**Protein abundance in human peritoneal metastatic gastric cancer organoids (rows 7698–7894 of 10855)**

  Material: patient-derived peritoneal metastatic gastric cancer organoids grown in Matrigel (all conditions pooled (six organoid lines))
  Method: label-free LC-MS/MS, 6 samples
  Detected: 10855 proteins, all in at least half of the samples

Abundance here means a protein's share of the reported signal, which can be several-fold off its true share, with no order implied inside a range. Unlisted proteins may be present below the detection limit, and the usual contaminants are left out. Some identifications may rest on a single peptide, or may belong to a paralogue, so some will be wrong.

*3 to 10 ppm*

| gene | description |
| --- | --- |
| ACTR3B | Actin-related protein 3B |
| ACVR2A | Activin receptor type-2A |
| ADAM28 | Disintegrin and metalloproteinase domain-containing protein 28 |
| AEBP2 | Zinc finger protein AEBP2 |
| ANKIB1 | Ankyrin repeat and IBR domain-containing protein 1 |
| ANKRD40 | Ankyrin repeat domain-containing protein 40 |
| AP5S1 | AP-5 complex subunit sigma-1 |
| APBB2 | Amyloid beta precursor protein binding family B member 2 |
| ARL5A | ADP-ribosylation factor-like protein 5A |
| ASPM | Abnormal spindle-like microcephaly-associated protein |
| ATAT1 | Alpha-tubulin N-acetyltransferase 1 |
| B3GALNT2 | UDP-GalNAc:beta-1,3-N-acetylgalactosaminyltransferase 2 |
| BOD1 | Biorientation of chromosomes in cell division protein 1 |
| BORCS7 | BLOC-1-related complex subunit 7 |
| BRWD3 | Bromodomain and WD repeat-containing protein 3 |
| CAPN8 | Calpain-8 |
| CASC3 | Protein CASC3 |
| CCDC85B | Coiled-coil domain-containing protein 85B |
| CCL24 | C-C motif chemokine 24 |
| CCND1 | G1/S-specific cyclin-D1 |
| CD164 | Sialomucin core protein 24 |
| CD99 | CD99 antigen |
| CDC42SE1 | CDC42 small effector protein 1 |
| CENPK | Centromere protein K |
| CES1 | Liver carboxylesterase 1 |
| CFAP97 | Cilia- and flagella-associated protein 97 |
| CHD3 | Chromodomain-helicase-DNA-binding protein 3 |
| CLIC3 | Chloride intracellular channel protein 3 |
| CNKSR1 | Connector enhancer of kinase suppressor of ras 1 |
| COL27A1 | Collagen alpha-1(XXVII) chain |
| CPEB2 | Cytoplasmic polyadenylation element-binding protein 2 |
| CPS1 | Carbamoyl-phosphate synthase [ammonia], mitochondrial |
| CRABP1 | Cellular retinoic acid-binding protein 1 |
| CRBN | Protein cereblon |
| CTC1 | CST complex subunit CTC1 |
| DENND4A | C-myc promoter-binding protein |
| DEPTOR | DEP domain-containing mTOR-interacting protein |
| DGKQ | Diacylglycerol kinase theta |
| DMBT1 | Scavenger receptor cysteine-rich domain-containing protein DMBT1 |
| DMTN | Dematin |
| DTWD2 | tRNA-uridine aminocarboxypropyltransferase 2 |
| DXO | Decapping and exoribonuclease protein |
| DYRK3 | Dual specificity tyrosine-phosphorylation-regulated kinase 3 |
| EEF1AKMT2 | EEF1A lysine methyltransferase 2 |
| EPC1 | Enhancer of polycomb homolog 1 |
| EPHB3 | Ephrin type-B receptor 3 |
| ERVK-9 |  |
| ESCO2 | N-acetyltransferase ESCO2 |
| ESPL1 | Separin |
| ESRRA | Steroid hormone receptor ERR1 |
| ESS2 | Splicing factor ESS-2 homolog |
| FAM111A | Serine protease FAM111A |
| FANCB | Fanconi anemia group B protein |
| FANCG | Fanconi anemia group G protein |
| FEM1B | Protein fem-1 homolog B |
| FLCN | Folliculin |
| FOXO3 | Forkhead box protein O3 |
| FOXP1 | Forkhead box protein P1 |
| FRA10AC1 | Protein FRA10AC1 |
| FUT2 | Galactoside alpha-(1,2)-fucosyltransferase 2 |
| GABPB1 | GA-binding protein subunit beta-1 |
| GALNT11 | Polypeptide N-acetylgalactosaminyltransferase 11 |
| GGT7 | Glutathione hydrolase 7 |
| GIGYF1 | GRB10-interacting GYF protein 1 |
| GP2 | Pancreatic secretory granule membrane major glycoprotein GP2 |
| GTSE1 | G2 and S phase-expressed protein 1 |
| HELB | DNA helicase B |
| HSD11B1 | 11-beta-hydroxysteroid dehydrogenase 1 |
| HSD3B7 | 3 beta-hydroxysteroid dehydrogenase type 7 |
| IFT20 | Intraflagellar transport protein 20 homolog |
| IGFBP3 | Insulin-like growth factor-binding protein 3 |
| IKZF4 | Zinc finger protein Eos |
| IL17RA | Interleukin-17 receptor A |
| IPPK | Inositol-pentakisphosphate 2-kinase |
| IQSEC1 | IQ motif and SEC7 domain-containing protein 1 |
| ITGB8 | Integrin beta-8 |
| JMJD4 | 2-oxoglutarate and iron-dependent oxygenase JMJD4 |
| KANK2 | KN motif and ankyrin repeat domain-containing protein 2 |
| KANSL1 | KAT8 regulatory NSL complex subunit 1 |
| KATNIP | Katanin-interacting protein |
| KHDRBS3 | KH domain-containing, RNA-binding, signal transduction-associated protein 3 |
| KIAA0513 | Uncharacterized protein KIAA0513 |
| KLHDC3 | Kelch domain-containing protein 3 |
| KPTN | KICSTOR complex protein kaptin |
| L3MBTL3 | Lethal(3)malignant brain tumor-like protein 3 |
| LIPT2 | Octanoyl-[acyl-carrier-protein]:protein N-octanoyltransferase LIPT2, mitochondrial |
| LIX1L | LIX1-like protein |
| LNX2 | Ligand of Numb protein X 2 |
| LRR1 | Leucine-rich repeat protein 1 |
| LRRC14 | Leucine-rich repeat-containing protein 14 |
| LTBR | Tumor necrosis factor receptor superfamily member 3 |
| LYST | Lysosomal-trafficking regulator |
| MAP7D2 | MAP7 domain-containing protein 2 |
| MCF2L | Guanine nucleotide exchange factor DBS |
| MCOLN1 | Mucolipin-1 |
| MCUB | Calcium uniporter regulatory subunit MCUb, mitochondrial |
| MECOM | Histone-lysine N-methyltransferase MECOM |
| METTL21A | Protein N-lysine methyltransferase METTL21A |
| MMS22L | Protein MMS22-like |
| MND1 | Meiotic nuclear division protein 1 homolog |
| MPHOSPH9 | M-phase phosphoprotein 9 |
| MST1 | Hepatocyte growth factor-like protein |
| MT-ND3 | NADH-ubiquinone oxidoreductase chain 3 |
| MTCL2 | Microtubule cross-linking factor 2 |
| MTNAP1 | Mitochondrial nucleoid-associated protein 1 |
| MTRFR | Mitochondrial translation release factor in rescue |
| MYBL2 | Myb-related protein B |
| NDFIP1 | NEDD4 family-interacting protein 1 |
| NDUFAF8 | NADH dehydrogenase [ubiquinone] 1 alpha subcomplex assembly factor 8 |
| NFKBIA | NF-kappa-B inhibitor alpha |
| NGEF | Ephexin-1 |
| NMU | Neuromedin-U |
| NSD1 | Histone-lysine N-methyltransferase, H3 lysine-36 specific |
| ORC6 | Origin recognition complex subunit 6 |
| OTOG | Otogelin |
| PAGR1 | PAXIP1-associated glutamate-rich protein 1 |
| PBX2 | Pre-B-cell leukemia transcription factor 2 |
| PDZK1IP1 | PDZK1-interacting protein 1 |
| PHLDA3 | Pleckstrin homology-like domain family A member 3 |
| PIGM | GPI alpha-1,4-mannosyltransferase I, catalytic subunit |
| PIK3CA | Phosphatidylinositol 4,5-bisphosphate 3-kinase catalytic subunit alpha isoform |
| PLEK | Pleckstrin |
| PLEKHA2 | Pleckstrin homology domain-containing family A member 2 |
| PLEKHF1 | Pleckstrin homology domain-containing family F member 1 |
| POLD4 | DNA polymerase delta subunit 4 |
| POLE4 | DNA polymerase epsilon subunit 4 |
| POLR3GL | DNA-directed RNA polymerase III subunit RPC7-like |
| POMT1 | Protein O-mannosyl-transferase 1 |
| PPIAL4C/PPIAL4G | Peptidyl-prolyl cis-trans isomerase A-like 4C |
| PPIP5K1 | Inositol hexakisphosphate and diphosphoinositol-pentakisphosphate kinase 1 |
| PRKACB | cAMP-dependent protein kinase catalytic subunit beta |
| PRMT7 | Protein arginine N-methyltransferase 7 |
| PRPF40B | Pre-mRNA-processing factor 40 homolog B |
| PRR11 | Proline-rich protein 11 |
| PUS3 | tRNA pseudouridine(38/39) synthase |
| PYGM | Glycogen phosphorylase, muscle form |
| PYGO2 | Pygopus homolog 2 |
| RAB11FIP2 | Rab11 family-interacting protein 2 |
| RAP1GAP | Rap1 GTPase-activating protein 1 |
| RGPD2 | RANBP2-like and GRIP domain-containing protein 2 |
| RGPD5 | RANBP2-like and GRIP domain-containing protein 5/6 |
| RNF141 | RING finger protein 141 |
| RNF6 | E3 ubiquitin-protein ligase RNF6 |
| RPP21 | Ribonuclease P protein subunit p21 |
| RUNX2 | Runt-related transcription factor 2 |
| RXYLT1 | Ribitol-5-phosphate xylosyltransferase 1 |
| SCAI | Protein SCAI |
| SELENOM | Selenoprotein M |
| SEMA3C | Semaphorin-3C |
| SGK3 | Serine/threonine-protein kinase Sgk3 |
| SHARPIN | Sharpin |
| SLC22A23 | Solute carrier family 22 member 23 |
| SLC23A2 | Solute carrier family 23 member 2 |
| SLC25A28 | Mitoferrin-2 |
| SLC25A30 | Kidney mitochondrial carrier protein 1 |
| SLC35E3 | Solute carrier family 35 member E3 |
| SLC43A1 | Large neutral amino acids transporter small subunit 3 |
| SLC4A4 | Electrogenic sodium bicarbonate cotransporter 1 |
| SLC7A6OS | Probable RNA polymerase II nuclear localization protein SLC7A6OS |
| SNCG | Gamma-synuclein |
| SNRK | SNF-related serine/threonine-protein kinase |
| SREBF2 | Sterol regulatory element-binding protein 2 |
| STK19 |  |
| STRIP2 | Striatin-interacting protein 2 |
| SULT1E1 | Sulfotransferase 1E1 |
| TAF10 | Transcription initiation factor TFIID subunit 10 |
| TBC1D22B | TBC1 domain family member 22B |
| TCHP | Trichoplein keratin filament-binding protein |
| TEX9 | Testis-expressed protein 9 |
| THAP4 | Peroxynitrite isomerase THAP4 |
| TIPIN | TIMELESS-interacting protein |
| TLCD1 | TLC domain-containing protein 1 |
| TMEM94 | Transmembrane protein 94 |
| TNRC6A | Trinucleotide repeat-containing gene 6A protein |
| TP53 | Cellular tumor antigen p53 |
| TPST1 | Protein-tyrosine sulfotransferase 1 |
| TRAPPC14 | Trafficking protein particle complex subunit 14 |
| TRIM22 | E3 ubiquitin-protein ligase TRIM22 |
| TRPM7 | Transient receptor potential cation channel subfamily M member 7 |
| TSEN15 | tRNA-splicing endonuclease subunit Sen15 |
| UBE3B | Ubiquitin-protein ligase E3B |
| UBL7 | Ubiquitin-like protein 7 |
| UBXN2B | UBX domain-containing protein 2B |
| UCK1 | Uridine-cytidine kinase 1 |
| UGT2B15 | UDP-glucuronosyltransferase 2B15 |
| ULBP2 | UL16-binding protein 2 |
| UNC80 | Protein unc-80 homolog |
| USP43 | Ubiquitin carboxyl-terminal hydrolase 43 |
| VCAN | Versican core protein |
| YJU2B | Probable splicing factor YJU2B |
| YOD1 | Ubiquitin thioesterase OTU1 |
| ZDHHC21 | Palmitoyltransferase ZDHHC21 |
| ZFP62 | Zinc finger protein 62 homolog |
| ZNF48 | Zinc finger protein 48 |
| ZNF644 | Zinc finger protein 644 |
| ZNRF1 | E3 ubiquitin-protein ligase ZNRF1 |
| ZYG11B | Protein zyg-11 homolog B |